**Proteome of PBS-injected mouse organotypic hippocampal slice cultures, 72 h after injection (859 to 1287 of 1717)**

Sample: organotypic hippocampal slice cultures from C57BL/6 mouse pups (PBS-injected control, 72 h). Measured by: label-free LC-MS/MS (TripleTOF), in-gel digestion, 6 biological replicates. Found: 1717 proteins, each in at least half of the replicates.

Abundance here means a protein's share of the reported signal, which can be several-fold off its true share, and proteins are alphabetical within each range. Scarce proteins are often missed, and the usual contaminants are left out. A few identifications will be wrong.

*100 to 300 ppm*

| gene | accession | description |
| --- | --- | --- |
| Ahcy | P50247 | Adenosylhomocysteinase |
| Ahsa1 | Q8BK64 | Activator of 90 kDa heat shock protein ATPase homolog 1 |
| Aldh1l2 | Q8K009 | Mitochondrial 10-formyltetrahydrofolate dehydrogenase |
| Atl1 | Q8BH66 | Atlastin-1 |
| Dnm3 | Q8BZ98 | Dynamin-3 |
| Gmfb | Q9CQI3 | Glia maturation factor beta |
| Hba | P01942 | Hemoglobin subunit alpha |
| Hbb-b2/Hbb-b1 | P02089 | Hemoglobin subunit beta-2 |
| Hdhd2 | Q3UGR5 | Haloacid dehalogenase-like hydrolase domain-containing protein 2 |
| Hprt1 | P00493 | Hypoxanthine-guanine phosphoribosyltransferase |
| Htt | P42859 | Huntingtin |
| Lnpep | Q8C129 | Leucyl-cystinyl aminopeptidase |
| Maoa | Q64133 | Amine oxidase [flavin-containing] A |
| Mthfd1l | Q3V3R1 | Monofunctional C1-tetrahydrofolate synthase, mitochondrial |
| Nras | P08556 | GTPase NRas |
| Ppp1ca | P62137 | Serine/threonine-protein phosphatase PP1-alpha catalytic subunit |
| Psmb4 | P99026 | Proteasome subunit beta type-4 |
| Pspc1 | Q8R326 | Paraspeckle component 1 |
| Ptprs | B0V2N1 | Receptor-type tyrosine-protein phosphatase S |
| Ptprz1 | B9EKR1 | Receptor-type tyrosine-protein phosphatase zeta |
| Rap2b/Rap2a/Rap2c | P61226 | Ras-related protein Rap-2b |
| Rpl8 | P62918 | Large ribosomal subunit protein uL2 |
| Sar1a | P36536 | Small COPII coat GTPase SAR1A |
| Srgap2 | Q91Z67 | SLIT-ROBO Rho GTPase-activating protein 2 |
| Top2b | Q64511 | DNA topoisomerase 2-beta |
| Uqcrq | Q9CQ69 | Cytochrome b-c1 complex subunit 8 |
| Yars1 | Q91WQ3 | Tyrosine--tRNA ligase, cytoplasmic |

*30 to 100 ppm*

| gene | accession | protein name |
| --- | --- | --- |
| 2010300C02Rik | E9Q3M9 | Protein 2010300C02Rik |
| Aacs | Q9D2R0 | Acetoacetyl-CoA synthetase |
| Abhd6 | Q8R2Y0 | Monoacylglycerol lipase ABHD6 |
| Abi2 | P62484 | Abl interactor 2 |
| Acadm | P45952 | Medium-chain specific acyl-CoA dehydrogenase, mitochondrial |
| Acadsb | Q9DBL1 | Short/branched chain specific acyl-CoA dehydrogenase, mitochondrial |
| Acat2 | Q8CAY6 | Acetyl-CoA acetyltransferase, cytosolic |
| Acot13 | Q9CQR4 | Acyl-coenzyme A thioesterase 13 |
| Acp1 | Q9D358 | Low molecular weight phosphotyrosine protein phosphatase |
| Acsl3 | Q9CZW4 | Fatty acid CoA ligase Acsl3 |
| Acss2 | Q9QXG4 | Acetyl-coenzyme A synthetase, cytoplasmic |
| Actr1a | P61164 | Alpha-centractin |
| Actr3b | Q641P0 | Actin-related protein 3B |
| Adap1 | E9PY16 | Protein Adap1 |
| Afg3l2 | Q8JZQ2 | Mitochondrial inner membrane m-AAA protease component AFG3L2 |
| Ak3 | Q9WTP7 | GTP:AMP phosphotransferase AK3, mitochondrial |
| Ak5 | Q920P5 | Adenylate kinase isoenzyme 5 |
| Akap5 | D3YVF0 | A-kinase anchor protein 5 |
| Akr1b10 | D3Z494 | Isoform of G5E895, MCG142264, isoform CRA_a |
| Alcam | Q61490 | CD166 antigen |
| Aldh18a1 | Q9Z110 | Delta-1-pyrroline-5-carboxylate synthase |
| Alg2 | Q9DBE8 | Alpha-1,3/1,6-mannosyltransferase ALG2 |
| Ankfy1 | Q810B6 | Rabankyrin-5 |
| Anxa3 | O35639 | Annexin A3 |
| Ap1m1 | P35585 | AP-1 complex subunit mu-1 |
| App | P12023 | Amyloid-beta precursor protein |
| Appl1 | Q8K3H0 | DCC-interacting protein 13-alpha |
| Aqp4 | P55088 | Aquaporin-4 |
| Arcn1 | Q5XJY5 | Coatomer subunit delta |
| Arf4 | P61750 | ADP-ribosylation factor 4 |
| Arf5 | P84084 | ADP-ribosylation factor 5 |
| Arhgap1 | Q5FWK3 | Rho GTPase-activating protein 1 |
| Arhgef12 | Q8R4H2 | Rho guanine nucleotide exchange factor 12 |
| Arhgef7 | Q9ES28 | Rho guanine nucleotide exchange factor 7 |
| Arl6ip5 | Q8R5J9 | PRA1 family protein 3 |
| Arl8a | Q8VEH3 | ADP-ribosylation factor-like protein 8A |
| Arpc5l | Q9D898 | Actin-related protein 2/3 complex subunit 5-like protein |
| Arsb | P50429 | Arylsulfatase B |
| Asah1 | Q9WV54 | Acid ceramidase |
| Atic | Q9CWJ9 | Bifunctional purine biosynthesis protein ATIC |
| Atp1b3 | P97370 | Sodium/potassium-transporting ATPase subunit beta-3 |
| Atp5f1d | Q9D3D9 | ATP synthase F(1) complex subunit delta, mitochondrial |
| Atp6v1f | Q9D1K2 | V-type proton ATPase subunit F |
| Bcas1 | Q80YN3 | Breast carcinoma-amplified sequence 1 homolog |
| Bcat1 | P24288 | Branched-chain-amino-acid aminotransferase, cytosolic |
| Bpnt1 | Q9Z0S1 | 3'(2'),5'-bisphosphate nucleotidase 1 |
| Bsn | O88737 | Protein bassoon |
| Cab39 | Q06138 | Calcium-binding protein 39 |
| Cacna2d3 | Q9Z1L5 | Voltage-dependent calcium channel subunit alpha-2/delta-3 |
| Cacybp | Q9CXW3 | Calcyclin-binding protein |
| Cadm4 | Q8R464 | Cell adhesion molecule 4 |
| Calb1 | P12658 | Calbindin |
| Camk1d/Camk1 | Q8BW96 | Calcium/calmodulin-dependent protein kinase type 1D |
| Cap2 | Q9CYT6 | Adenylyl cyclase-associated protein 2 |
| Cask | O70589 | Peripheral plasma membrane protein CASK |
| Cbr3 | Q8K354 | Carbonyl reductase [NADPH] 3 |
| Cbx3 | P23198 | Chromobox protein homolog 3 |
| Ccar2 | Q8VDP4 | Cell cycle and apoptosis regulator protein 2 |
| Cd9 | P40240 | CD9 antigen |
| Cdc42bpb | Q7TT50 | Serine/threonine-protein kinase MRCK beta |
| Cdipt | Q8VDP6 | CDP-diacylglycerol--inositol 3-phosphatidyltransferase |
| Cdk5 | P49615 | Cyclin-dependent kinase 5 |
| Celf2 | Q9Z0H4 | CUGBP Elav-like family member 2 |
| Chchd3 | Q9CRB9 | MICOS complex subunit Mic19 |
| Clic1 | Q9Z1Q5 | Chloride intracellular channel protein 1 |
| Cnksr2 | Q80YA9 | Connector enhancer of kinase suppressor of ras 2 |
| Cntnap2 | Q9CPW0 | Contactin-associated protein-like 2 |
| Coasy | Q9DBL7 | Bifunctional coenzyme A synthase |
| Cops4 | O88544 | COP9 signalosome complex subunit 4 |
| Cops8 | Q8VBV7 | COP9 signalosome complex subunit 8 |
| Coro7 | Q9D2V7 | Coronin-7 |
| Cox5b | P19536 | Cytochrome c oxidase subunit 5B, mitochondrial |
| Cox6a1 | P43024 | Cytochrome c oxidase subunit 6A1, mitochondrial |
| Cox6c | Q9CPQ1 | Cytochrome c oxidase subunit 6C |
| Cryab | P23927 | Alpha-crystallin B chain |
| Csde1 | Q91W50 | Cold shock domain-containing protein E1 |
| Cspg5 | Q71M36 | Chondroitin sulfate proteoglycan 5 |
| Cst3 | P21460 | Cystatin-C |
| Ctbp1 | O88712 | C-terminal-binding protein 1 |
| Ctnnd2 | O35927 | Catenin delta-2 |
| Cyb5b | Q9CQX2 | Cytochrome b5 type B |
| Cyria | Q8BHZ0 | CYFIP-related Rac1 interactor A |
| Dad1 | P61804 | Dolichyl-diphosphooligosaccharide--protein glycosyltransferase subunit DAD1 |
| Dag1 | Q62165 | Dystroglycan 1 |
| Dbnl | Q62418 | Drebrin-like protein |
| Ddt | O35215 | D-dopachrome decarboxylase |
| Dhx15 | O35286 | ATP-dependent RNA helicase DHX15 |
| Dlg1 | Q811D0 | Disks large homolog 1 |
| Dlg2 | Q91XM9 | Disks large homolog 2 |
| Dnaja1 | P63037 | DnaJ homolog subfamily A member 1 |
| Dnaja2 | Q9QYJ0 | DnaJ homolog subfamily A member 2 |
| Dnajc5 | P60904 | DnaJ homolog subfamily C member 5 |
| Dnpep | Q9Z2W0 | Aspartyl aminopeptidase |
| Dock4 | P59764 | Dedicator of cytokinesis protein 4 |
| Dock9 | Q8BIK4 | Dedicator of cytokinesis protein 9 |
| Dusp3 | Q9D7X3 | Dual specificity protein phosphatase 3 |
| Dync1li1 | Q8R1Q8 | Cytoplasmic dynein 1 light intermediate chain 1 |
| Dync1li2 | Q6PDL0 | Cytoplasmic dynein 1 light intermediate chain 2 |
| Ech1 | O35459 | Delta(3,5)-Delta(2,4)-dienoyl-CoA isomerase, mitochondrial |
| Eci1 | P42125 | Enoyl-CoA delta isomerase 1, mitochondrial |
| Ecpas | Q6PDI5 | Proteasome adapter and scaffold protein ECM29 |
| Efhd2 | Q9D8Y0 | EF-hand domain-containing protein D2 |
| Eftud2 | O08810 | 116 kDa U5 small nuclear ribonucleoprotein component |
| Eif2s1 | Q6ZWX6 | Eukaryotic translation initiation factor 2 subunit 1 |
| Eif2s3x/Eif2s3y | Q9Z0N1 | Eukaryotic translation initiation factor 2 subunit 3, X-linked |
| Eif3e | P60229 | Eukaryotic translation initiation factor 3 subunit E |
| Eif3f | Q9DCH4 | Eukaryotic translation initiation factor 3 subunit F |
| Eif3l | Q8QZY1 | Eukaryotic translation initiation factor 3 subunit L |
| Eif4g2 | Q62448 | Eukaryotic translation initiation factor 4 gamma 2 |
| Eif5 | P59325 | Eukaryotic translation initiation factor 5 |
| Elavl2 | Q60899 | ELAV-like protein 2 |
| Enoph1 | Q8BGB7 | Enolase-phosphatase E1 |
| Entpd2 | O55026 | Ectonucleoside triphosphate diphosphohydrolase 2 |
| Epha4 | Q03137 | Ephrin type-A receptor 4 |
| Eps15 | P42567 | Epidermal growth factor receptor substrate 15 |
| Erc1 | Q99MI1 | ELKS/Rab6-interacting/CAST family member 1 |
| Etf1 | Q8BWY3 | Eukaryotic peptide chain release factor subunit 1 |
| Exoc2 | Q9D4H1 | Exocyst complex component 2 |
| Exoc4 | O35382 | Exocyst complex component 4 |
| Faah | O08914 | Fatty-acid amide hydrolase 1 |
| FAM120A | Q6A0A9 | Constitutive coactivator of PPAR-gamma-like protein 1 |
| Fam120c | Q8C3F2 | Constitutive coactivator of PPAR-gamma-like protein 2 |
| Fam162a | Q9D6U8 | Protein FAM162A |
| Fbxo41 | Q6NS60 | F-box only protein 41 |
| Fermt2 | Q8CIB5 | Fermitin family homolog 2 |
| Fis1 | Q9CQ92 | Mitochondrial fission 1 protein |
| Fkbp2 | P45878 | Peptidyl-prolyl cis-trans isomerase FKBP2 |
| Fkbp3 | Q62446 | Peptidyl-prolyl cis-trans isomerase FKBP3 |
| Flot1 | O08917 | Flotillin-1 |
| Flot2 | Q60634 | Flotillin-2 |
| Fmnl2 | A2APV2 | Formin-like protein 2 |
| Fus | P56959 | RNA-binding protein FUS |
| Fyn/Yes1 | P39688 | Tyrosine-protein kinase Fyn |
| G3bp1 | P97855 | Ras GTPase-activating protein-binding protein 1 |
| Gcc2 | Q8CHG3 | GRIP and coiled-coil domain-containing protein 2 |
| Gdap1 | O88741 | Ganglioside-induced differentiation-associated protein 1 |
| Get3 | O54984 | ATPase GET3 |
| Git1 | Q68FF6 | ARF GTPase-activating protein GIT1 |
| Gja1 | P23242 | Gap junction alpha-1 protein |
| Glg1 | Q61543 | Golgi apparatus protein 1 |
| Glrx | Q9QUH0 | Glutaredoxin-1 |
| Gltp | Q9JL62 | Glycolipid transfer protein |
| Gmpr | Q9DCZ1 | GMP reductase 1 |
| Gna13 | P27601 | Guanine nucleotide-binding protein subunit alpha-13 |
| Gnai1 | B2RSH2 | Guanine nucleotide-binding protein G(i) subunit alpha-1 |
| Gpc1 | Q9QZF2 | Glypican-1 |
| Gpx1 | P11352 | Glutathione peroxidase 1 |
| Grb2 | Q60631 | Growth factor receptor-bound protein 2 |
| Grk2 | Q99MK8 | Beta-adrenergic receptor kinase 1 |
| Gspt1 | Q8R050 | Eukaryotic peptide chain release factor GTP-binding subunit ERF3A |
| Gsta4 | P24472 | Glutathione S-transferase A4 |
| Gsto1 | O09131 | Glutathione S-transferase omega-1 |
| H1-5 | P43276 | Histone H1.5 |
| H2az2/H2az1 | Q3THW5 | Histone H2A.V |
| Hapln1 | Q9QUP5 | Hyaluronan and proteoglycan link protein 1 |
| Hepacam | Q640R3 | Hepatic and glial cell adhesion molecule |
| Hgs | Q99LI8 | Hepatocyte growth factor-regulated tyrosine kinase substrate |
| Hint1 | P70349 | Adenosine 5'-monophosphoramidase HINT1 |
| Hip1 | Q8VD75 | Huntingtin-interacting protein 1 |
| Hip1r | Q9JKY5 | Huntingtin-interacting protein 1-related protein |
| Hnrnpa0 | Q9CX86 | Heterogeneous nuclear ribonucleoprotein A0 |
| Hnrnpf | Q9Z2X1 | Heterogeneous nuclear ribonucleoprotein F |
| Hnrnph2 | P70333 | Heterogeneous nuclear ribonucleoprotein H2 |
| Homer1 | Q9Z2Y3 | Homer protein homolog 1 |
| Hpcal4 | Q8BGZ1 | Hippocalcin-like protein 4 |
| Hspa1a/Hspa1b | Q61696 | Heat shock 70 kDa protein 1A |
| Hspb6 | Q5EBG6 | Heat shock protein beta-6 |
| Ilf3 | Q9Z1X4 | Interleukin enhancer-binding factor 3 |
| Inpp4a | Q9EPW0 | Inositol polyphosphate-4-phosphatase type I A |
| Irgm1 | Q60766 | Immunity-related GTPase family M protein 1 |
| Itgav | P43406 | Integrin alpha-V |
| Itgb1 | P09055 | Integrin beta-1 |
| Itm2c | Q91VK4 | Integral membrane protein 2C |
| Itpka | Q8R071 | Inositol-trisphosphate 3-kinase A |
| Itsn1 | Q9Z0R4 | Intersectin-1 |
| Kalrn | A2CG49 | Kalirin |
| Kars1 | Q99MN1 | Lysine--tRNA ligase |
| Kbtbd11 | Q8BNW9 | Kelch repeat and BTB domain-containing protein 11 |
| Kcnab2 | P62482 | Voltage-gated potassium channel subunit beta-2 |
| Kcnj10 | Q9JM63 | ATP-sensitive inward rectifier potassium channel 10 |
| Kif21a | Q9QXL2 | Kinesin-like protein KIF21A |
| Kif3b | Q61771 | Kinesin-like protein KIF3B |
| Klc1 | O88447 | Kinesin light chain 1 |
| Ksr1 | Q61097 | Kinase suppressor of Ras 1 |
| Lasp1 | Q61792 | LIM and SH3 domain protein 1 |
| Lgi1 | Q9JIA1 | Leucine-rich glioma-inactivated protein 1 |
| Lrrc4b | P0C192 | Leucine-rich repeat-containing protein 4B |
| Lrrc7 | Q80TE7 | Leucine-rich repeat-containing protein 7 |
| Lta4h | P24527 | Leukotriene A-4 hydrolase |
| Macf1 | Q9QXZ0 | Microtubule-actin cross-linking factor 1, isoforms 1/2/3/4 |
| Madd | Q80U28 | MAP kinase-activating death domain protein |
| Map2k1 | P31938 | Dual specificity mitogen-activated protein kinase kinase 1 |
| Mapk10/Mapk9 | Q61831 | Mitogen-activated protein kinase 10 |
| Mapre2 | Q8R001 | Microtubule-associated protein RP/EB family member 2 |
| Mapre3 | Q6PER3 | Microtubule-associated protein RP/EB family member 3 |
| Mat2a | Q3THS6 | S-adenosylmethionine synthase isoform type-2 |
| Mog | Q61885 | Myelin-oligodendrocyte glycoprotein |
| Mpst | Q99J99 | 3-mercaptopyruvate sulfurtransferase |
| Mtarc2 | Q922Q1 | Mitochondrial amidoxime reducing component 2 |
| Mtch1 | Q791T5 | Mitochondrial carrier homolog 1 |
| Mtcl3 | Q6NZL0 | Microtubule cross-linking factor 3 |
| Mtnd1 | P03888 | NADH-ubiquinone oxidoreductase chain 1 |
| Mtnd5 | P03921 | NADH-ubiquinone oxidoreductase chain 5 |
| Myef2 | Q8C854 | Myelin expression factor 2 |
| Myh14 | Q6URW6 | Myosin-14 |
| Napa | Q9DB05 | Alpha-soluble NSF attachment protein |
| Nars1 | Q8BP47 | Asparagine--tRNA ligase, cytoplasmic |
| Nbea | Q9EPN1 | Neurobeachin |
| Ncan | P55066 | Neurocan core protein |
| Ncs1 | Q8BNY6 | Neuronal calcium sensor 1 |
| Ncstn | P57716 | Nicastrin |
| Ndrg4 | Q8BTG7 | Protein NDRG4 |
| Ndufa12 | Q7TMF3 | NADH dehydrogenase [ubiquinone] 1 alpha subcomplex subunit 12 |
| Ndufa2 | Q9CQ75 | NADH dehydrogenase [ubiquinone] 1 alpha subcomplex subunit 2 |
| Ndufa6 | Q9CQZ5 | NADH dehydrogenase [ubiquinone] 1 alpha subcomplex subunit 6 |
| Ndufb3 | Q9CQZ6 | NADH dehydrogenase [ubiquinone] 1 beta subcomplex subunit 3 |
| Ndufb4 | Q9CQC7 | NADH dehydrogenase [ubiquinone] 1 beta subcomplex subunit 4 |
| Ndufb5 | Q9CQH3 | NADH dehydrogenase [ubiquinone] 1 beta subcomplex subunit 5, mitochondrial |
| Ndufb6 | Q3UIU2 | NADH dehydrogenase [ubiquinone] 1 beta subcomplex subunit 6 |
| Ndufb8 | Q9D6J5 | NADH dehydrogenase [ubiquinone] 1 beta subcomplex subunit 8, mitochondrial |
| Ndufc2 | Q9CQ54 | NADH dehydrogenase [ubiquinone] 1 subunit C2 |
| Ndufs7 | Q9DC70 | NADH dehydrogenase [ubiquinone] iron-sulfur protein 7, mitochondrial |
| Ndufs8 | Q8K3J1 | NADH dehydrogenase [ubiquinone] iron-sulfur protein 8, mitochondrial |
| Negr1 | Q80Z24 | Neuronal growth regulator 1 |
| Neo1 | P97798 | Neogenin |
| Nherf1 | P70441 | Na(+)/H(+) exchange regulatory cofactor NHE-RF1 |
| Nipsnap2 | O55126 | Protein NipSnap homolog 2 |
| Nmt1 | O70310 | Glycylpeptide N-tetradecanoyltransferase 1 |
| Nono | Q99K48 | Non-POU domain-containing octamer-binding protein |
| Npm1 | Q61937 | Nucleophosmin |
| Nptx1 | Q62443 | Neuronal pentraxin-1 |
| Nrdc | Q8BHG1 | Nardilysin |
| Nrxn1 | Q9CS84 | Neurexin-1 |
| Nt5c | Q9JM14 | 5'(3')-deoxyribonucleotidase, cytosolic type |
| Ntm | Q99PJ0 | Neurotrimin |
| Nudc | O35685 | Nuclear migration protein nudC |
| Nudt3 | Q9JI46 | Diphosphoinositol polyphosphate phosphohydrolase 1 |
| Ociad2 | Q9D8W7 | OCIA domain-containing protein 2 |
| Oga | Q9EQQ9 | Protein O-GlcNAcase |
| Ogdhl | E9Q7L0 | Protein Ogdhl |
| Paics | Q9DCL9 | Bifunctional phosphoribosylaminoimidazole carboxylase/phosphoribosylaminoimidazole succinocarboxamide synthetase |
| Palm | Q9Z0P4 | Paralemmin-1 |
| Pals2 | Q9JLB0 | Protein PALS2 |
| Pcmt1 | P23506 | Protein-L-isoaspartate(D-aspartate) O-methyltransferase |
| Pcyox1 | Q9CQF9 | Prenylcysteine oxidase 1 |
| Pdcd6 | P12815 | Programmed cell death protein 6 |
| Pde2a | Q922S4 | cGMP-dependent 3',5'-cyclic phosphodiesterase |
| Pdhx | Q8BKZ9 | Pyruvate dehydrogenase protein X component, mitochondrial |
| Pdxp | P60487 | Chronophin |
| Pgp | Q8CHP8 | Glycerol-3-phosphate phosphatase |
| Pgrmc1 | O55022 | Membrane-associated progesterone receptor component 1 |
| Phkb | Q7TSH2 | Phosphorylase b kinase regulatory subunit beta |
| Phpt1 | Q9DAK9 | 14 kDa phosphohistidine phosphatase |
| Phyhip | Q8K0S0 | Phytanoyl-CoA hydroxylase-interacting protein |
| Pi4ka | E9Q3L2 | Phosphatidylinositol 4-kinase alpha |
| Pip5k1c | O70161 | Phosphatidylinositol 4-phosphate 5-kinase type-1 gamma |
| Pitpnm1 | O35954 | Membrane-associated phosphatidylinositol transfer protein 1 |
| Plg | P20918 | Plasminogen |
| Plxnb1 | Q8CJH3 | Plexin-B1 |
| Plxnb2 | B2RXS4 | Plexin-B2 |
| Pmpca | Q9DC61 | Mitochondrial-processing peptidase subunit alpha |
| Pnp | P23492 | Purine nucleoside phosphorylase |
| Pon2 | Q62086 | Serum paraoxonase/arylesterase 2 |
| Ppa2 | Q91VM9 | Inorganic pyrophosphatase 2, mitochondrial |
| Ppfia2 | Q8BSS9 | Liprin-alpha-2 |
| Ppm1e | Q80TL0 | Protein phosphatase 1E |
| Ppme1 | Q8BVQ5 | Protein phosphatase methylesterase 1 |
| Ppp1r21 | Q3TDD9 | Protein phosphatase 1 regulatory subunit 21 |
| Ppp2r5d | Q91V89 | Protein Ppp2r5d |
| Ppp2r5e | Q61151 | Serine/threonine-protein phosphatase 2A 56 kDa regulatory subunit epsilon isoform |
| Ppp5c | Q60676 | Serine/threonine-protein phosphatase 5 |
| Ppt1 | O88531 | Palmitoyl-protein thioesterase 1 |
| Prep | Q9QUR6 | Prolyl endopeptidase |
| Prex1 | Q69ZK0 | Phosphatidylinositol 3,4,5-trisphosphate-dependent Rac exchanger 1 protein |
| Prkacb | P68181 | cAMP-dependent protein kinase catalytic subunit beta |
| Prkar1a | Q9DBC7 | cAMP-dependent protein kinase type I-alpha regulatory subunit |
| Prkar2a | P12367 | cAMP-dependent protein kinase type II-alpha regulatory subunit |
| Prkca | P20444 | Protein kinase C alpha type |
| Prps1 | Q9D7G0 | Ribose-phosphate pyrophosphokinase 1 |
| Psd3 | Q2PFD7 | PH and SEC7 domain-containing protein 3 |
| Psip1 | Q99JF8 | PC4 and SFRS1-interacting protein |
| Psmb7 | P70195 | Proteasome subunit beta type-7 |
| Psmc4 | P54775 | 26S proteasome regulatory subunit 6B |
| Psmc6 | P62334 | 26S proteasome regulatory subunit 10B |
| Psmd13 | Q9WVJ2 | 26S proteasome non-ATPase regulatory subunit 13 |
| Psmd4 | O35226 | 26S proteasome non-ATPase regulatory subunit 4 |
| Psmd7 | P26516 | 26S proteasome non-ATPase regulatory subunit 7 |
| Psmd8 | Q9CX56 | 26S proteasome non-ATPase regulatory subunit 8 |
| Psme1 | P97371 | Proteasome activator complex subunit 1 |
| Psme2 | P97372 | Proteasome activator complex subunit 2 |
| Psph | Q99LS3 | Phosphoserine phosphatase |
| Ptbp1 | P17225 | Polypyrimidine tract-binding protein 1 |
| Ptpra | P18052 | Receptor-type tyrosine-protein phosphatase alpha |
| Q91V76 | Q91V76 | Ester hydrolase C11orf54 homolog |
| Rab18 | P35293 | Ras-related protein Rab-18 |
| Rab3b | Q9CZT8 | Ras-related protein Rab-3B |
| Rab3c | P62823 | Ras-related protein Rab-3C |
| Rab6a | P35279 | Ras-related protein Rab-6A |
| Ranbp1 | P34022 | Ran-specific GTPase-activating protein |
| Rapgef2 | Q8CHG7 | Rap guanine nucleotide exchange factor 2 |
| Rars1 | Q9D0I9 | Arginine--tRNA ligase, cytoplasmic |
| Rbbp4/Rbbp7 | Q60972 | Histone-binding protein RBBP4 |
| Rbm3 | O89086 | RNA-binding protein 3 |
| Rcn2 | Q8BP92 | Reticulocalbin-2 |
| Rhot1 | Q8BG51 | Mitochondrial Rho GTPase 1 |
| Rnh1 | Q91VI7 | Ribonuclease inhibitor |
| Rph3a | P47708 | Rabphilin-3A |
| Rpl18a | P62717 | Large ribosomal subunit protein eL20 |
| Rpl19 | P84099 | Large ribosomal subunit protein eL19 |
| Rpl26 | P61255 | Large ribosomal subunit protein uL24 |
| Rpl34 | Q9D1R9 | Large ribosomal subunit protein eL34 |
| Rpl36 | P47964 | Large ribosomal subunit protein eL36 |
| Rpl5 | P47962 | Large ribosomal subunit protein uL18 |
| Rps14 | P62264 | Small ribosomal subunit protein uS11 |
| Rps15 | P62843 | Small ribosomal subunit protein uS19 |
| Rps21 | Q9CQR2 | Small ribosomal subunit protein eS21 |
| Rps26 | P62855 | Small ribosomal subunit protein eS26 |
| Rps27l | Q6ZWY3 | Small ribosomal subunit protein eS27-like |
| Rps5 | P97461 | Small ribosomal subunit protein uS7 |
| Rras2 | P62071 | Ras-related protein R-Ras2 |
| Rufy3 | Q9D394 | Protein RUFY3 |
| Ruvbl1 | P60122 | RuvB-like 1 |
| S100a13 | P97352 | Protein S100-A13 |
| S100b | P50114 | Protein S100-B |
| Scamp1 | Q8K021 | Secretory carrier-associated membrane protein 1 |
| Scamp5 | Q9JKD3 | Secretory carrier-associated membrane protein 5 |
| Sdc4 | O35988 | Syndecan-4 |
| Sec22b | O08547 | Vesicle-trafficking protein SEC22b |
| Sec23a | Q01405 | Protein transport protein Sec23A |
| Sec23ip | Q6NZC7 | SEC23-interacting protein |
| Sec24b | Q80ZX0 | Protein Sec24b |
| Sec24c | G3X972 | Protein Sec24c |
| Sel1l | Q9Z2G6 | Protein sel-1 homolog 1 |
| Septin6 | Q9R1T4 | Septin-6 |
| Septin8 | Q8CHH9 | Septin-8 |
| Serpind1 | P49182 | Heparin cofactor 2 |
| Serpinh1 | P19324 | Serpin H1 |
| Set | Q9EQU5 | Protein SET |
| Sf3b3 | Q921M3 | Splicing factor 3B subunit 3 |
| Sfxn1 | Q99JR1 | Sideroflexin-1 |
| Sh3glb2 | Q8R3V5 | Endophilin-B2 |
| Shank2 | Q80Z38 | SH3 and multiple ankyrin repeat domains protein 2 |
| Sirpa | P97797 | Tyrosine-protein phosphatase non-receptor type substrate 1 |
| Slc16a1 | P53986 | Monocarboxylate transporter 1 |
| Slc17a7 | Q3TXX4 | Vesicular glutamate transporter 1 |
| Slc25a18 | Q9DB41 | Mitochondrial glutamate carrier 2 |
| Slc32a1 | O35633 | Vesicular inhibitory amino acid transporter |
| Slc44a1 | Q6X893 | Choline transporter-like protein 1 |
| Slc4a10 | Q5DTL9 | Sodium-driven chloride bicarbonate exchanger |
| Snap47 | Q8R570 | Synaptosomal-associated protein 47 |
| Snrnp200 | Q6P4T2 | U5 small nuclear ribonucleoprotein 200 kDa helicase |
| Snrpd1 | P62315 | Small nuclear ribonucleoprotein Sm D1 |
| Snrpe | P62305 | Small nuclear ribonucleoprotein E |
| Snx1 | Q9WV80 | Sorting nexin-1 |
| Snx3 | O70492 | Sorting nexin-3 |
| Sorbs1 | Q62417 | Sorbin and SH3 domain-containing protein 1 |
| Sorcs2 | Q9EPR5 | VPS10 domain-containing receptor SorCS2 |
| Sort1 | Q6PHU5 | Sortilin |
| Spag9 | Q58A65 | C-Jun-amino-terminal kinase-interacting protein 4 |
| Spr | Q64105 | Sepiapterin reductase |
| Srsf1 | Q6PDM2 | Serine/arginine-rich splicing factor 1 |
| Srsf5/Srsf6/Srsf4 | O35326 | Serine/arginine-rich splicing factor 5 |
| Ssb | P32067 | Lupus La protein homolog |
| Ssr1 | Q9CY50 | Translocon-associated protein subunit alpha |
| Ssr4 | Q62186 | Translocon-associated protein subunit delta |
| Stmn1 | P54227 | Stathmin |
| Strn | O55106 | Striatin |
| Stx12 | Q9ER00 | Syntaxin-12 |
| Surf4 | Q64310 | Surfeit locus protein 4 |
| Sv2b | Q8BG39 | Synaptic vesicle glycoprotein 2B |
| Syngr1 | O55100 | Synaptogyrin-1 |
| Synpo | Q8CC35 | Synaptopodin |
| Tardbp | Q921F2 | TAR DNA-binding protein 43 |
| Thrap3 | Q569Z6 | Thyroid hormone receptor-associated protein 3 |
| Timm44 | O35857 | Mitochondrial import inner membrane translocase subunit TIM44 |
| Tjp1 | P39447 | Tight junction protein 1 |
| Tjp2 | Q9Z0U1 | Tight junction protein 2 |
| Tln2 | Q71LX4 | Talin-2 |
| Tmed9 | Q99KF1 | Transmembrane emp24 domain-containing protein 9 |
| Tmem33 | Q9CR67 | Transmembrane protein 33 |
| Tmem65 | Q4VAE3 | Transmembrane protein 65 |
| Tmx2 | Q9D710 | Thioredoxin-related transmembrane protein 2 |
| Tmx4 | Q8C0L0 | Thioredoxin-related transmembrane protein 4 |
| Tnpo1 | Q8BFY9 | Transportin-1 |
| Tom1l2 | Q5SRX1 | TOM1-like protein 2 |
| Tpp1 | O89023 | Tripeptidyl-peptidase 1 |
| Trappc3 | O55013 | Trafficking protein particle complex subunit 3 |
| Trim2 | Q9ESN6 | Tripartite motif-containing protein 2 |
| Trim3 | Q9R1R2 | Tripartite motif-containing protein 3 |
| Tst | P52196 | Thiosulfate sulfurtransferase |
| Twf1 | Q91YR1 | Twinfilin-1 |
| Ubap2l | Q80X50 | Ubiquitin-associated protein 2-like |
| Ube3a | O08759 | Ubiquitin-protein ligase E3A |
| Ugt8 | Q64676 | 2-hydroxyacylsphingosine 1-beta-galactosyltransferase |
| Usp14 | Q9JMA1 | Ubiquitin carboxyl-terminal hydrolase 14 |
| Usp7 | Q6A4J8 | Ubiquitin carboxyl-terminal hydrolase 7 |
| Vps26b | Q8C0E2 | Vacuolar protein sorting-associated protein 26B |
| Vps29 | Q9QZ88 | Vacuolar protein sorting-associated protein 29 |
| Wars1 | P32921 | Tryptophan--tRNA ligase, cytoplasmic |
| Wdr37 | Q8CBE3 | WD repeat-containing protein 37 |
| Xpnpep1 | Q6P1B1 | Xaa-Pro aminopeptidase 1 |
| Ykt6 | Q9CQW1 | Synaptobrevin homolog YKT6 |